JAG1, Protein jagged-1, Homo sapiens

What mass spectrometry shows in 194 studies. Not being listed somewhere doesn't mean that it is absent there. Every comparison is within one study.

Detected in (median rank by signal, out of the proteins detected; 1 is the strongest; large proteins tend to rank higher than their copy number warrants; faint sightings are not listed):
Hep3B2.1-7 cells  no. 1200 of 6600 (1 study)
diffuse intrinsic pontine glioma cells  no. 1200 of 4100 (1 study)
fibroblasts (Homo sapiens with Murine respirovirus)  no. 1800 of 7300 (1 study)
urothelial cells (Homo sapiens with BK polyomavirus)  no. 1900 of 7500 (1 study)
urothelial cells  no. 1900 of 7500 (1 study)
OVCAR-3 cells  no. 1900 of 7300 (1 study)
LM2 cells  no. 2000 of 7400 (1 study)
HBLAK cells  no. 1100 of 2400 (1 study)
N/TERT-1 keratinocytes  no. 2000 of 6900 (1 study)
prostate tumor xenograft  no. 950 of 1500 (1 study)
iPSC-derived endothelial cells  no. 2400 of 6700 (1 study)
Hs 766T cells  no. 1500 of 2700 (1 study)
giant cell tumor of bone cells  no. 2500 of 7000 (1 study)
SNU-423 cells  no. 2500 of 6600 (1 study)
HK-2 cells (Homo sapiens with Severe acute respiratory syndrome coronavirus 2)  no. 2000 of 4300 (1 study)
LS1034 cells  no. 2800 of 7900 (1 study)
SCC-25 cells  no. 1900 of 3300 (1 study)
neural stem cells  no. 3100 of 8400 (2 studies, 2500 to 3800)
MFM223 and MDA-MB-231 cells  no. 2900 of 6900 (1 study)
BT-549 cells  no. 3100 of 7500 (1 study)
AML cells  no. 2700 of 5700 (1 study)
iPSC-derived neuronal cells  no. 3100 of 7600 (1 study)
Kasumi-1 cells  no. 2000 of 3000 (1 study)
occipital artery  no. 2300 of 4200 (1 study)
umbilical vein endothelial cells  no. 3000 of 6500 (1 study)
iPSC-derived astrocytes (Homo sapiens with JC polyomavirus)  no. 3200 of 7600 (1 study)
SW620 cells  no. 3300 of 7900 (1 study)
HBEC3-KT cells  no. 2600 of 4600 (1 study)
Calu-3 cells  no. 3200 of 7400 (1 study)
Calu-3 cells (Homo sapiens with Severe acute respiratory syndrome coronavirus 2)  no. 3300 of 7400 (4 studies, 2200 to 5300)
patient-derived glioblastoma cells  no. 2400 of 4100 (1 study)
iPSC-derived neural cells  no. 3500 of 8300 (1 study)
LS174T cells  no. 2300 of 3500 (1 study)
dermal lymphatic endothelial cells  no. 2600 of 4600 (1 study)
A549-ACE2 cells  no. 3000 of 6000 (2 studies, 2400 to 3600)
HepG2 cells  no. 3300 of 7200 (11 studies, middle half 2400 to 3800)
embryoid bodies  no. 3400 of 7200 (1 study)
HaCaT cells  no. 3300 of 6600 (1 study)
osteoblasts  no. 3400 of 7100 (1 study)
A549-ACE2 cells (Homo sapiens with Severe acute respiratory syndrome coronavirus 2)  no. 3100 of 6000 (2 studies, 2800 to 3500)
valve interstitial cells  no. 3500 of 7600 (1 study)
Huh7 cells  no. 3600 of 7900 (6 studies, 1200 to 4700)
LS180 cells  no. 4300 of 11000 (1 study)
SCaBER cells  no. 3100 of 5400 (1 study)
renal proximal tubular epithelial cells  no. 3600 of 7500 (1 study)
A549-ACE2 cells (Homo sapiens with Severe acute respiratory syndrome-related coronavirus)  no. 3200 of 5700 (1 study)
cardiac fibroblasts  no. 2700 of 3900 (1 study)
temporal artery  no. 2800 of 4200 (1 study)
renal proximal tubular epithelial cells (Homo sapiens with BK polyomavirus)  no. 3700 of 7500 (1 study)
HCCLM3 cells  no. 3300 of 5800 (1 study)
colon organoids  no. 3500 of 6800 (1 study)
ARPE-19 cells  no. 3900 of 8300 (1 study)
ovarian clear cell carcinoma cells  no. 3400 of 6100 (1 study)
pancreatic cancer cells  no. 3500 of 6300 (1 study)
HaCaT cells (Homo sapiens with Human alphaherpesvirus 1)  no. 3600 of 6600 (1 study)
endothelial cells  no. 2900 of 4300 (1 study)
iPSC-derived astrocytes  no. 3200 of 5200 (1 study)
SW480 cells  no. 3800 of 7200 (2 studies, 3600 to 3900)
HT-1080 cells  no. 4200 of 8900 (1 study)
A549 cells  no. 3700 of 6900 (7 studies, 1200 to 5000)
GSC456 glioblastoma stem cells  no. 3800 of 7000 (1 study)
Huh7 cells (Homo sapiens with Severe acute respiratory syndrome coronavirus 2)  no. 3500 of 5900 (2 studies, 2200 to 4700)
Hs 578T cells  no. 3500 of 5800 (1 study)
HFFF-TERT fibroblasts (Homo sapiens with human cytomegalovirus)  no. 3900 of 7300 (1 study)
A549 cells (Homo sapiens with Simian adenovirus Y25 with Severe acute respiratory syndrome coronavirus 2)  no. 3700 of 6400 (1 study)
bronchial epithelial cells  no. 3400 of 5500 (1 study)
HUVEC  no. 3600 of 6000 (1 study)
kidney tubular epithelial cells  no. 4500 of 9200 (1 study)
A549-hACE2 cells (Homo sapiens with Severe acute respiratory syndrome coronavirus 2)  no. 3900 of 6700 (1 study)
lentoid bodies  no. 4500 of 8700 (1 study)
left atrium  no. 3500 of 5300 (1 study)
midbrain organoids  no. 3800 of 6300 (1 study)
HAP1 cells  no. 4500 of 8300 (2 studies, 4200 to 4700)
HEK293 cells  no. 4900 of 9900 (2 studies, 3300 to 6600)
right atrium  no. 3600 of 5300 (1 study)
MDA-MB-231 cells  no. 4300 of 7500 (4 studies, 2800 to 5100)
bronchial epithelial cells (Homo sapiens with Severe acute respiratory syndrome-related coronavirus)  no. 3700 of 5400 (1 study)
dermal fibroblasts  no. 3900 of 5900 (1 study)
HPAC cells  no. 4000 of 6100 (1 study)
iPSC-derived cardiomyocytes  no. 4200 of 6500 (3 studies, 4000 to 5000)
A549-hACE2 cells  no. 4400 of 6700 (1 study)
SH-SY5Y cells  no. 4900 of 8400 (1 study)
cerebral organoids  no. 4200 of 6100 (1 study)
dermal microvascular endothelial cells  no. 4300 of 6500 (1 study)
thoracic aorta  no. 4500 of 6800 (1 study)
proximal tubular epithelial cells  no. 4300 of 6400 (1 study)
hTERT RPE-1 cells  no. 4600 of 7100 (1 study)
head and neck squamous cell carcinoma tumor  no. 5200 of 9200 (1 study)
gastric cancer cell lines  no. 4800 of 7500 (1 study)
Huh7 cells (Homo sapiens with SARS coronavirus)  no. 4400 of 6500 (1 study)
induced pluripotent stem cells  no. 5100 of 8500 (2 studies, 4800 to 5400)
blood outgrowth endothelial cells  no. 5100 of 8300 (1 study)
Caco-2 cells  no. 4800 of 7400 (1 study)
Caco-2 cells (Homo sapiens with Severe acute respiratory syndrome coronavirus 2)  no. 4800 of 7400 (1 study)
osteosarcoma cells  no. 4700 of 7100 (1 study)
HCT116 cells  no. 5600 of 9900 (2 studies, 5000 to 6100)
PSN1 cells  no. 5300 of 8900 (1 study)
SW1990 cells  no. 4700 of 7000 (1 study)
MIA PaCa-2 cells  no. 5200 of 8600 (1 study)
melanoma cells  no. 4900 of 7400 (1 study)
endothelial colony forming cells  no. 5200 of 8300 (1 study)
iPSC-derived midbrain progenitor cells  no. 4600 of 6700 (1 study)
colon goblet cells  no. 4700 of 6800 (1 study)
liver endothelial cells  no. 5400 of 8400 (1 study)
aortic endothelial cells  no. 5500 of 8600 (1 study)
PC-3 cells  no. 5200 of 7700 (2 studies, 4400 to 6000)
COR-L24 cells  no. 5700 of 8500 (1 study)
NCI-H929 cells  no. 5800 of 8500 (1 study)
lung endothelial cells  no. 5800 of 8500 (1 study)
1321N1 cells  no. 6500 of 11000 (1 study)
cardiac endothelial cells  no. 5800 of 8400 (1 study)
SK-MEL-28 cells  no. 7000 of 11000 (1 study)

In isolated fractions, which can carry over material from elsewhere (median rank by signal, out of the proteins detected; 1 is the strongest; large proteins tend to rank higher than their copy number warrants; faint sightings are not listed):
HaCaT cells, cell surface  no. 33 of 1100 (1 study)
keratinocytes, culture medium  no. 91 of 1600 (1 study)
HFFF-TERT fibroblasts, cell surface  no. 100 of 1900 (2 studies, 60 to 140)
MDA-MB-231 cells, culture medium  no. 150 of 3000 (1 study)
HBEC34-KT cells, culture medium  no. 110 of 1400 (1 study)
BxPC-3 cells, culture medium  no. 150 of 2600 (1 study)
colorectal cancer organoids, culture medium  no. 200 of 3700 (1 study)
fibroblasts, culture medium  no. 130 of 1300 (1 study)
HF-TERT fibroblasts, cell surface (Homo sapiens with human cytomegalovirus)  no. 190 of 1700 (1 study)
plasma cells, cell surface  no. 380 of 3500 (1 study)
COLO 205 cells, culture medium  no. 310 of 2200 (1 study)
PANC-1 cells, culture medium  no. 300 of 2000 (2 studies, 280 to 320)
HCT116 cells, culture medium  no. 330 of 2500 (1 study)
HNSCC cell lines, culture medium  no. 380 of 3000 (1 study)
MHCC97L cells, culture medium  no. 230 of 1100 (1 study)
LS1034 cells, culture medium  no. 590 of 5700 (1 study)
N/TERT keratinocytes, cell surface  no. 450 of 2800 (1 study)
MIA PaCa-2 cells, cell surface  no. 320 of 1300 (1 study)
Huh7 cells, culture medium  no. 340 of 1400 (1 study)
H1975 cells, culture medium  no. 340 of 1200 (1 study)
pancreatic stellate cells, cell surface  no. 410 of 1800 (1 study)
HEK293T cells, extracellular vesicles  no. 510 of 2500 (1 study)
stem cells from human exfoliated deciduous teeth, culture medium  no. 480 of 2100 (1 study)
PANC-1 cells, cell surface  no. 410 of 1400 (1 study)
brain microvascular endothelial cells, culture medium  no. 450 of 1700 (1 study)
Huh7 cells, cytoplasm  no. 1100 of 5700 (1 study)
fibroblasts, organelles  no. 1400 of 6700 (1 study)
fibroblasts, organelles (Homo sapiens with Murine respirovirus)  no. 1600 of 6700 (1 study)

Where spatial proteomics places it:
endoplasmic reticulum  A549 cells

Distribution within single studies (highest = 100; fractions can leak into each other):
upper aerodigestive tract cancer cell lines 100, liver cancer cell lines 67, biliary tract cancer cell lines 64, esophagus cancer cell lines 64, down to haematopoietic and lymphoid cancer cell lines 9
SUM149PT cells 100, CAL-51 cells 87, MDA-MB-157 cells 61, HCC1143 cells 47, down to T47D cells 20
SUM185PE cells 100, MDA-MB-231 cells 57, HCC1937 cells 50, BT-549 cells 45, down to HCC2157 cells 26
embryoid bodies 100, foreskin fibroblasts 38, induced pluripotent stem cells 32
REH cells cell surface 100, EBV B lymphoblastoid cells cell surface 7
iPSC-derived endothelial cells 100, HUVEC 38, induced pluripotent stem cells 25
Huh7 cells 100, Hep3B cells 51, HuH-6 cells 31, HepG2 cells 26, down to HLF cells 1
Huh7 cells 100, Hep3B cells 51, Huh-6 cells 30, HepG2 cells 25, down to HLF cells 1
NCI-H1975 cells culture medium 100, NCI-H1437 cells culture medium 28, NCI-H23 cells culture medium 23

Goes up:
NS1 G184R vs NS1 G184 virus (S103/I106 background) [human A549 cells]: 1.5-fold (n=6)
interferon alpha (500 U/mL, 16 h) vs untreated, in eGFP-expressing cells [human A549 cells with doxycycline-induced expression of a V5-tagged protein]: quantified only in eGFP IFN (n=3)
IFN-beta deltaS13 10x vs mock [human A549 lung epithelial cells carrying an ISG15-promoter Renilla reporter (AIR cells)]: 1.9-fold (n=3)
LPS (24 h) vs untreated [differentiated polarized monolayers of human ARPE-19 cells]: 1.5-fold (n=3)
CHIR99021 vs untreated [concentrated conditioned medium of human bone marrow-derived multipotent stromal cells cultured in serum-free medium]: 2-fold (n=4)
interferon gamma vs untreated [cultured human brain endothelial cells]: 1.7-fold (n=3)
paraquat (100 µM, 24 h) vs untreated [primary human brain microvascular endothelial cells]: quantified only in paraquat (n=3)
RS-35d (20 µM, 24 h) vs DMSO vehicle [human BxPC-3 pancreatic ductal adenocarcinoma cells]: 4.9-fold (n=3)
3D culture vs 2D culture [human C3A hepatocellular carcinoma cells]: 2.3-fold (n=3)
TNFa-mix vs untreated [human Caco-2 cells]: 28-fold (n=6)
1% O2 vs 20% O2 for 7 days [primary human coronary artery endothelial cells cultured for 7 days]: 1.9-fold (n=5)
embryoid bodies vs iPSCs [embryoid bodies differentiated from human hi12 iPSCs vs human hi12 induced pluripotent stem cells]: 3-fold (n=3)
embryoid body differentiation vs undifferentiated stem cells [embryoid bodies differentiated from human H9 embryonic stem cells vs human H9 embryonic stem cells]: 1.8-fold (n=3)
YRDC knockdown vs control knockdown, both in high threonine medium [human GSC456 glioblastoma stem cells]: 1.6-fold (n=4)
chloroquine vs untreated [human Hap1 cells]: 3.4-fold (n=2)
chloroquine vs untreated, both DDI2 knockout [human Hap1 cells]: 3.5-fold (n=2)
MG132 (from 2 h after infection) vs no MG132, in vaccinia virus infection at 12 h [human HFFF-TERT fibroblasts]: 1.6-fold (n=3)
anti-ADAM17 antibody D1(A12) vs untreated, in cells infected with HCMV lacking UL148 and UL148D [cell surface of human HF-TERT fibroblasts infected with HCMV for 72 h]: 2.9-fold (n=2)
CD44 siRNA knockdown vs control [human Hs578T breast cancer cells]: 1.3-fold (n=3)
ADAM15 siRNA knockdown vs non-targeting control siRNA [serum-free conditioned medium of human HTB94 chondrosarcoma cells]: 2.1-fold (n=3)
DMAG-17 (3 days) vs untreated [proliferative early-passage human IMR90 lung fibroblasts]: 2.7-fold (n=3)
Ngn2-induced neurons (18 days) vs hiPSCs [human hiPSC-derived Ngn2-induced neurons vs human hiPSCs]: 2-fold (n=2)
iPSC-derived endothelial cells (day 21) vs undifferentiated iPSCs [human iPSC-derived endothelial cells vs human induced pluripotent stem cells]: 4.2-fold (n=3)
passage 0 vs day 17 of differentiation [human induced pluripotent stem cells differentiated into keratinocytes in culture]: 1.8-fold (n=5)
day 10 of neuronal differentiation vs undifferentiated iPSCs [human KOLF2.1J iPSCs differentiated into neurons in culture]: 3.2-fold (n=5)
day 14 of neuronal differentiation vs undifferentiated iPSCs [human KOLF2.1J iPSCs differentiated into neurons in culture]: 4.5-fold (n=5)
pitavastatin (24 h) vs DMSO, in BRAF-inhibitor resistant cells [human K029A melanoma cells]: 2-fold (n=3)
TGF-β for 48 h (samples labelled tgfb_1ug) vs untreated [primary human kidney proximal tubular epithelial cells (hTECs) expanded in culture]: 1.4-fold (n=3)
TGF-β for 48 h (samples labelled tgfb_2ug) vs untreated [primary human kidney proximal tubular epithelial cells (hTECs) expanded in culture]: 1.4-fold (n=3)
differentiation day 2 (48 h) vs proliferating myoblasts (day -1) [immortalized human KM155C25 skeletal muscle satellite cells]: 1.9-fold (n=3)
differentiation day 3 (72 h) vs proliferating myoblasts (day -1) [immortalized human KM155C25 skeletal muscle satellite cells]: 2.7-fold (n=3)
differentiation day 4 (96 h) vs proliferating myoblasts (day -1) [immortalized human KM155C25 skeletal muscle satellite cells]: 2.4-fold (n=3)
CL1-5 cell line vs CL1-0 cell line [membrane proteins from human lung adenocarcinoma cell lines]: quantified only in CL1-5 (n=3)
TNF (24 h) vs untreated [cultured human lung microvascular endothelial cells]: 1.7-fold (n=3)
squamous cell carcinoma vs adenocarcinoma [early-stage non-small cell lung cancer tumours]: 2.3-fold (n=32)
TGFb vs serum-free medium alone [human LX2 hepatic stellate cells]: 3.1-fold (n=3)
TGF-β1 vs untreated [human LX-2 hepatic stellate cell line lysates]: 2.4-fold (n=6)
TGF-β1 vs untreated [conditioned medium of human LX-2 hepatic stellate cell line]: 2.9-fold (n=4)
palbociclib (7 days) vs DMSO, in serum-containing medium [human MDA-MB-231 breast cancer cells]: 2-fold (n=2)
radioresistant vs parental (radiosensitive) [human MDA-MB-231 triple-negative breast cancer cells]: 2.9-fold (n=3)
IFN-γ (24 h) vs no IFN-γ, both with negative control siRNA [human NCI-H1944 lung adenocarcinoma cells]: 1.7-fold (n=3)
IFN-γ (48 h) vs no IFN-γ, both with negative control siRNA [human NCI-H1944 lung adenocarcinoma cells]: 1.4-fold (n=3)
IFN-γ (24 h) vs no IFN-γ, both with PTP4A1 siRNA [human NCI-H1944 lung adenocarcinoma cells]: 1.6-fold (n=3)
IFN-γ (48 h) vs no IFN-γ, both with PTP4A1 siRNA [human NCI-H1944 lung adenocarcinoma cells]: 1.6-fold (n=3)
5 uM brequinar (7 days) vs DMSO [human PaTu-8902 pancreatic cancer cells]: 1.5-fold (n=3)
day 3 vs day 0 of neuronal induction, 2D culture [human ReNcell neural stem cells differentiated into neurons]: 1.7-fold (n=2)
day 8 vs day 0 of neuronal induction, 2D culture [human ReNcell neural stem cells differentiated into neurons]: 1.8-fold (n=2)
4 days vs 0 min of differentiation [human pluripotent stem cells differentiating into cerebral organoids]: 1.6-fold (n=4)
8 days vs 0 min of differentiation [human pluripotent stem cells differentiating into cerebral organoids]: 1.4-fold (n=4)
chloroquine vs untreated [small extracellular vesicles from human triple-negative breast cancer cells]: 1.4-fold (n=3)
1 mM glyoxal (48 h) vs untreated [primary human umbilical vein endothelial cells (HUVEC)]: 2.8-fold (n=4)
100 mM ethanol for 48 h vs untreated [human VL-17A cells (HepG2 derivative overexpressing alcohol dehydrogenase and CYP2E1)]: 2.4-fold (n=5)
aging vs control [human WI-38 fibroblast cells]: 1.7-fold

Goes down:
PR8 wild-type influenza A virus infection vs mock [human A549 cells]: 1.8-fold (n=6)
A. baumannii outer membrane vesicles (100 μg/ml, 3 h) vs PBS [human A549 lung epithelial cells]: 2.4-fold (n=5)
TGS1 knockdown vs control shRNA [human acute myeloid leukaemia cells]: 2.8-fold (n=3)
DZNep vs vehicle, mock-infected [primary normal human bronchial epithelial cells (NHBE) grown in culture]: 2.1-fold (n=6)
SARS-CoV infection vs mock, both vehicle-treated [primary normal human bronchial epithelial cells (NHBE) grown in culture]: 1.7-fold (n=6)
SARS-CoV-2 infection vs mock, both vehicle-treated [primary normal human bronchial epithelial cells (NHBE) grown in culture]: 2.1-fold (n=6)
SARS-CoV-2 infection (24 h) vs mock [human Calu-3 cells]: 1.3-fold (n=3)
STIL vs FOXJ1-negative epithelium [laser-microdissected epithelial cells from human fallopian tube lesions and high-grade serous carcinoma]: 2-fold (n=8)
Sendai virus (8 h) vs uninfected [human fibroblast cells]: 1.3-fold (n=2)
gefitinib-resistant HCC827/GR vs parental HCC827 [human HCC827 lung adenocarcinoma cells]: quantified only in HCC827 parental (n=3)
COX6B1 knockout vs wild type [human HEK293 cells]: quantified only in Wild type (n=3)
hypoxia (1% O2, 1 week) vs normoxia (21% O2) [human HEK293 wild-type cells]: 1.6-fold (n=3)
simvastatin (25 µM, 48 h) vs vehicle control [human HepG2 cells]: 4.6-fold (n=3, technical repeats)
vaccinia virus infection (18 h) vs mock [human HFFF-TERT fibroblasts, cell-surface glycoprotein enrichment]: 1.8-fold (n=2)
HCMV lacking UL148D vs wild-type HCMV [cell surface of human HF-TERT fibroblasts infected with HCMV for 72 h]: 2.1-fold (n=2)
HCMV lacking UL148 and UL148D vs wild-type HCMV [cell surface of human HF-TERT fibroblasts infected with HCMV for 72 h]: 4.6-fold (n=2)
venetoclax-azacitidine resistant subline vs parental [human HL-60 acute myeloid leukemia cells]: 2.5-fold (n=4)
Zika virus infection vs mock, in empty-vector control cells [human Huh7.5 hepatoma cells transduced with lentivirus]: 3.2-fold (n=4)
dengue virus 2 infection vs mock, in empty-vector control cells [human Huh7.5 hepatoma cells transduced with lentivirus]: 1.9-fold (n=5)
replicative senescent vs proliferative cells [human IMR90 lung fibroblasts]: 1.6-fold (n=4)
day 1 vs day 0 of neuronal differentiation [H9 human embryonic stem cells differentiating into induced neurons by NGN2 induction]: 1.5-fold (n=2)
day 2 vs day 0 of neuronal differentiation [H9 human embryonic stem cells differentiating into induced neurons by NGN2 induction]: 2.5-fold (n=2)
day 6 vs day 0 of neuronal differentiation [H9 human embryonic stem cells differentiating into induced neurons by NGN2 induction]: 1.4-fold (n=2)
day 8 vs day 0 of neuronal differentiation [H9 human embryonic stem cells differentiating into induced neurons by NGN2 induction]: 1.6-fold (n=2); this study has 2 more such comparisons
iPSC 201B7 vs parental dermal fibroblasts [human induced pluripotent stem cells 201B7 vs human dermal fibroblasts HDF1388 in culture]: 1.6-fold (n=3)
JC polyomavirus infection (day 21) vs mock infection [small extracellular vesicles from the supernatant of human iPSC-derived astrocytes]: 2.4-fold (n=4)
day 60 vs day 5 of maturation, wild type [human iPSC-derived cardiomyocytes]: quantified only in WT day 5 (n=3)
chronic BRAF-inhibitor resistant vs parental, both DMSO-treated [human K029A melanoma cells]: 1.6-fold (n=3)
pitavastatin plus GGPP vs pitavastatin alone, in BRAF-inhibitor resistant cells [human K029A melanoma cells]: 2.7-fold (n=3)
A-83-01 vs no inhibitor, both with TGFb [human LX2 hepatic stellate cells]: 1.6-fold (n=3)
radioresistant OE33R vs parental radiosensitive OE33P [human OE33 oesophageal adenocarcinoma cells]: 3.2-fold (n=4)
RMC-7977 (168 h) vs DMSO [human PANC-1 pancreatic cancer cells]: 1.5-fold (n=3)
compound T (48 h) vs DMSO [human PC3 cells]: 2.3-fold (n=3)
10 µM TBBPA vs DMSO (8 days) [in vitro differentiated human SGBS adipocytes]: 2.2-fold (n=4)
differentiation for 10 days vs undifferentiated, wild type [human SH-SY5Y neuroblastoma cells]: 2.5-fold (n=3)
MVA infection (4 h) vs mock-infected (4 h) [PMA-differentiated human THP-1 macrophages]: 2.9-fold (n=2)
MVA infection (12 h) vs mock-infected (12 h) [PMA-differentiated human THP-1 macrophages]: 5.7-fold (n=2)
MVA infection with cytosine arabinoside (12 h) vs mock-infected (12 h) [PMA-differentiated human THP-1 macrophages]: 6.1-fold (n=2)
heat-inactivated MVA (12 h) vs mock-infected (12 h) [PMA-differentiated human THP-1 macrophages]: 4-fold (n=2)

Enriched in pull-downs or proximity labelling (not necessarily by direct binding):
AHA-labeled newly synthesized protein enrichment vs methionine-only negative control, both untreated [newly synthesized proteins enriched by click chemistry from culture medium of human A375 melanoma cells]: quantified only in AHA control (n=4)
CD9-TurboID vs cytosolic TurboID, 30 min biotin [streptavidin pull-downs of biotinylated proteins from CD9-knockout human A549 lung epithelial cells]: 75-fold (n=3)
CD9-TurboID vs cytosolic TurboID, 60 min biotin [streptavidin pull-downs of biotinylated proteins from CD9-knockout human A549 lung epithelial cells]: 81-fold (n=3)
Kir2.1 Δ314-315 mutant BioID vs transmembrane control BioID [BirA*-FLAG bait BioID streptavidin pull-downs from human Flp-In T-REx 293 cells]: quantified only in Kir2.1 mutant (n=3)
biotinylated glycoproteins vs non-biotinylated background, parental cells [culture medium of human 293T cells]: quantified only in PAR secretome (n=4)
biotinylated glycoproteins vs non-biotinylated background, parental cells [cell surface of human 293T cells]: 120-fold (n=4)
biotinylated glycoproteins vs non-biotinylated background, TECPR2 mutant cells [cell surface of human 293T cells]: 390-fold (n=4)
mEGFP-SEC22B pull-down vs mEGFP alone pull-down [GFP-Trap pull-downs from lentivirally transduced human HUVECs]: quantified only in SEC22B-GFP (n=3)

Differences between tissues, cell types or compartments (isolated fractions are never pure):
late vs early endosomes, infected without amphotericin B [Homo sapiens A549 cells]: 1.7-fold lower (n=3)
exomeres vs extracellular vesicle pellet, 2D culture [conditioned medium of human DiFi colorectal cancer cells]: 2.6-fold higher (n=3)
supermeres vs extracellular vesicle pellet, 2D culture [conditioned medium of human DiFi colorectal cancer cells]: 3.9-fold higher (n=3)

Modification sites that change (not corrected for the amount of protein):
S1210 phosphorylation (P78504): 10% serum (10 min) vs untreated [human cardiac myocytes (HCM) in culture]: 1.8-fold lower (n=4)
S1210 phosphorylation (P78504): MRTX1257 (24 h) vs DMSO [human NCI-H358 lung cancer cells]: 1.7-fold lower (n=4)
S1210 phosphorylation (P78504): MRTX1257 (72 h) vs DMSO [human NCI-H358 lung cancer cells]: 1.7-fold lower (n=4)
S1210 phosphorylation (P78504): 10% serum (10 min) vs untreated [human HaCaT cells]: 1.6-fold lower (n=4)
S1210 phosphorylation (P78504): copanlisib plus subasumstat (24 h) vs vehicle control (24 h) [human pancreatic ductal adenocarcinoma cells]: 1.6-fold higher (n=3)
S1210 phosphorylation (P78504): 4 days vs 0 min of differentiation [human pluripotent stem cells differentiating into cerebral organoids]: 2.8-fold higher (n=4)
S1210 phosphorylation (P78504): 8 days vs 0 min of differentiation [human pluripotent stem cells differentiating into cerebral organoids]: 2.4-fold higher (n=4)
S1210 phosphorylation (P78504): 10 µM ALGERNON (72 h) vs untreated [human U251 glioblastoma cells]: 2.2-fold higher (n=4)
T1189 phosphorylation (P78504): HBSS starvation (1 h) vs fed DMEM [human A549 cells]: 2-fold lower (n=6)
T1189 phosphorylation (P78504): 8 days vs 0 min of differentiation [human pluripotent stem cells differentiating into cerebral organoids]: 1.7-fold higher (n=4)